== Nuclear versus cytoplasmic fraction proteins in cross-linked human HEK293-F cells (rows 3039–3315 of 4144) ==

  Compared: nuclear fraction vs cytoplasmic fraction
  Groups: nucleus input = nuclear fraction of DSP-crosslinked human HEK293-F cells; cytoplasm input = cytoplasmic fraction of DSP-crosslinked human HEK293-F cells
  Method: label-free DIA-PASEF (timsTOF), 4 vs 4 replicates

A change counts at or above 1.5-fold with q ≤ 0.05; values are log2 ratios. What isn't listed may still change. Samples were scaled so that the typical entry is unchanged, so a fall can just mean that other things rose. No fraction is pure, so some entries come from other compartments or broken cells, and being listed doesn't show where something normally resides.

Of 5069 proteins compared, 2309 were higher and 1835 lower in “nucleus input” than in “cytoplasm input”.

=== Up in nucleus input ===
gene,log2_ratio,replicates_agreeing
MIA2,+1.6,4/4
PARP1,+1.6,4/4
TERF2IP,+1.6,4/4
HEXIM1,+1.6,4/4
TFDP1,+1.6,4/4
GNAO1,+1.6,4/4
NCR3LG1,+1.6,4/4
TMF1,+1.6,4/4
NUP43,+1.6,4/4
ERLIN2,+1.5,4/4
NOTCH2,+1.5,4/4
DSCC1,+1.5,4/4
PTPRS,+1.5,4/4
EPB41L2,+1.5,4/4
HYCC1,+1.5,4/4
CD109,+1.5,4/4
SLC25A12,+1.5,4/4
TRIM28,+1.5,4/4
GTF2F1,+1.5,4/4
AMBRA1,+1.5,4/4
REPIN1,+1.5,4/4
WDR12,+1.5,4/4
RXRB,+1.5,4/4
KDM5C,+1.5,4/4
CSNK1D,+1.5,4/4
FAM89A,+1.5,4/4
LSM8,+1.5,4/4
QPCTL,+1.5,4/4
GOLGA3,+1.5,4/4
MAVS,+1.5,4/4
CADM1,+1.5,4/4
MIB1,+1.5,4/4
MDK,+1.5,4/4
RBBP7,+1.5,4/4
MRPS18A,+1.5,4/4
MYO1B,+1.5,4/4
CARNMT1,+1.5,4/4
LRRC8A,+1.5,4/4
CSNK1A1,+1.5,4/4
EPM2AIP1,+1.5,4/4
GABPA,+1.5,4/4
WDR55,+1.5,4/4
ADAMTS1,+1.5,4/4
NLE1,+1.5,4/4
CCNL2,+1.5,4/4
COG2,+1.5,4/4
MRPL24,+1.5,4/4
MRPL27,+1.5,4/4
GNAI3,+1.5,4/4
CCDC14,+1.5,4/4
UQCRC1,+1.5,4/4
EMD,+1.5,4/4
ECT2,+1.5,4/4
RCC1,+1.5,4/4
LYAR,+1.5,4/4
TMEM214,+1.4,4/4
GFRA1,+1.4,4/4
MRPL35,+1.4,2/2
CHTF18,+1.4,4/4
OCIAD2,+1.4,4/4
MRE11,+1.4,4/4
EPHA4,+1.4,4/4
FANCI,+1.4,4/4
QRICH1,+1.4,4/4
SEC31A,+1.4,4/4
TMOD1,+1.4,4/4
NHSL1,+1.4,3/3
PALS2,+1.4,4/4
EPHA2,+1.4,4/4
PIBF1,+1.4,4/4
MORF4L1,+1.4,4/4
RPP30,+1.4,4/4
PPP1CC,+1.4,4/4
CHRAC1,+1.4,4/4
FOXK1,+1.4,4/4
ARMCX3,+1.4,4/4
GNB1,+1.4,4/4
THOC3,+1.4,4/4
EPHA7,+1.4,4/4
EPB41L3,+1.4,4/4
GNAI1,+1.4,4/4
ZNHIT6,+1.4,4/4
SHCBP1,+1.4,4/4
DDX11,+1.4,4/4
CCNA2,+1.4,4/4
MRPL38,+1.4,4/4
RPP40,+1.4,4/4
PMS2,+1.4,4/4
GCFC2,+1.4,4/4
TRIM11,+1.4,4/4
PPP1CA,+1.4,4/4
RNF138,+1.4,4/4
PYCR1,+1.4,4/4
NDUFS8,+1.4,4/4
BUD23,+1.4,4/4
NSUN5,+1.4,4/4
MRPS14,+1.4,4/4
RAD51C,+1.4,4/4
CCDC97,+1.4,4/4
POLD3,+1.4,4/4
OBI1,+1.4,4/4
GTSE1,+1.4,4/4
SEC24B,+1.4,4/4
PTPN13,+1.4,4/4
TSEN54,+1.4,4/4
IGSF3,+1.4,4/4
DSP,+1.4,4/4
MRPS24,+1.4,4/4
CCDC85C,+1.4,4/4
DAPK3,+1.4,3/3
MCM5,+1.4,4/4
RPP25L,+1.4,4/4
DIPK2A,+1.4,3/3
CENPS,+1.4,4/4
RIOX2,+1.4,4/4
TRIR,+1.4,4/4
SMPDL3B,+1.4,4/4
RCC2,+1.3,4/4
DDX59,+1.3,4/4
TAF7,+1.3,4/4
GNAS,+1.3,4/4
LIN28B,+1.3,4/4
MIS18A,+1.3,4/4
GTF2F2,+1.3,4/4
PTPRF,+1.3,4/4
GMNN,+1.3,4/4
OIP5,+1.3,4/4
CLTB,+1.3,4/4
MRPS21,+1.3,4/4
ACTA1,+1.3,4/4
GOLGA7,+1.3,4/4
RMI2,+1.3,4/4
GOSR1,+1.3,4/4
BRAT1,+1.3,4/4
COBL,+1.3,4/4
SP1,+1.3,4/4
TRIP12,+1.3,4/4
DTNA,+1.3,4/4
XRCC3,+1.3,4/4

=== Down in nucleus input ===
gene,log2_ratio,replicates_agreeing
THUMPD1,-1.2,4/4
DYNC1H1,-1.2,4/4
PPP3CA,-1.2,4/4
RAB11FIP1,-1.2,3/3
AAK1,-1.2,4/4
LARP4B,-1.2,4/4
PSME4,-1.2,4/4
RAB9A,-1.2,3/3
ILK,-1.2,3/3
PSMB7,-1.2,4/4
USP24,-1.2,4/4
PLAA,-1.2,4/4
AIMP1,-1.2,4/4
TEX264,-1.2,3/3
MTIF2,-1.2,2/2
ANKRD17,-1.2,4/4
VPS25,-1.2,4/4
ARHGEF1,-1.2,4/4
UBE3C,-1.2,4/4
CASP6,-1.2,4/4
RPTOR,-1.2,4/4
NUDCD3,-1.2,4/4
FSD1,-1.2,4/4
CAND1,-1.2,4/4
HTT,-1.2,4/4
PCMT1,-1.2,4/4
TAB1,-1.2,4/4
QARS1,-1.2,4/4
PELO,-1.2,4/4
ASPSCR1,-1.2,4/4
RPS6,-1.2,4/4
KIF1A,-1.2,4/4
PGRMC1,-1.2,4/4
DCTN1,-1.2,4/4
UBE2Q1,-1.2,4/4
RPS23,-1.2,4/4
SCLY,-1.2,4/4
STXBP2,-1.2,4/4
PIR,-1.2,4/4
COPS3,-1.2,4/4
CLPTM1L,-1.2,4/4
ATP6AP2,-1.2,3/3
HERC4,-1.2,4/4
UBE2D2,-1.2,2/2
PSMB1,-1.2,4/4
MAP3K7,-1.2,4/4
P3H3,-1.2,4/4
PRKCD,-1.2,3/3
H0YC42,-1.2,4/4
RNF114,-1.2,3/3
PPP2R5D,-1.2,4/4
SIRT5,-1.2,3/3
DYNC1LI1,-1.2,4/4
USO1,-1.2,4/4
WDR11,-1.2,4/4
RTCA,-1.2,4/4
HADHB,-1.2,4/4
NIBAN2,-1.2,4/4
AP3S1,-1.2,4/4
KIF15,-1.2,4/4
GSK3B,-1.2,4/4
SH3BP1,-1.2,2/2
RPS20,-1.2,4/4
RAB14,-1.2,4/4
CHAC2,-1.2,3/3
MYO1E,-1.2,4/4
CNOT10,-1.1,3/3
ADAM10,-1.1,4/4
DDI2,-1.1,4/4
ACACA,-1.1,4/4
OSGEP,-1.1,4/4
PRKACB,-1.1,4/4
RIMOC1,-1.1,4/4
ACTR1B,-1.1,3/3
INPPL1,-1.1,3/3
TRMT10C,-1.1,4/4
RAB5A,-1.1,4/4
RAB5B,-1.1,4/4
RAB18,-1.1,4/4
RPL36A,-1.1,4/4
MBLAC2,-1.1,2/2
SMG8,-1.1,4/4
KIF11,-1.1,4/4
VAMP3,-1.1,4/4
PAXX,-1.1,4/4
GDAP2,-1.1,3/3
ACTR1A,-1.1,4/4
PDLIM3,-1.1,4/4
ARHGEF7,-1.1,3/3
NPLOC4,-1.1,4/4
TK1,-1.1,4/4
DHCR7,-1.1,4/4
PSMD7,-1.1,4/4
UBE2Z,-1.1,3/3
SNX3,-1.1,4/4
VPS13C,-1.1,4/4
TMX4,-1.1,3/3
PSMA3,-1.1,4/4
RPL30,-1.1,4/4
UCKL1,-1.1,4/4
EHD1,-1.1,4/4
ACAP2,-1.1,2/2
RPL31,-1.1,4/4
NAA30,-1.1,2/2
PSMC5,-1.1,4/4
PYCR3,-1.1,4/4
RAB21,-1.1,4/4
PAPSS1,-1.1,4/4
BCKDHA,-1.1,3/3
RPS3A,-1.1,4/4
SLC1A5,-1.1,4/4
COPS7B,-1.1,4/4
ARAP1,-1.1,4/4
DDX6,-1.1,4/4
PRKACA,-1.1,4/4
STX12,-1.1,4/4
USP9X,-1.1,4/4
LRRFIP1,-1.1,4/4
SNAP91,-1.1,2/2
HOOK3,-1.1,3/3
ECPAS,-1.1,4/4
PGRMC2,-1.1,4/4
PSMA6,-1.1,4/4
RAB5C,-1.1,4/4
IPO11,-1.1,4/4
PRKD2,-1.1,3/3
ANKRD28,-1.1,4/4
ATXN2,-1.1,4/4
PSMD12,-1.1,4/4
PARVA,-1.1,4/4
SDCBP,-1.1,4/4
INF2,-1.1,3/3
RPIA,-1.1,4/4
TOM1L1,-1.1,2/2
USP19,-1.1,4/4
ASL,-1.1,2/2
PSMD8,-1.1,4/4
PSMB4,-1.1,4/4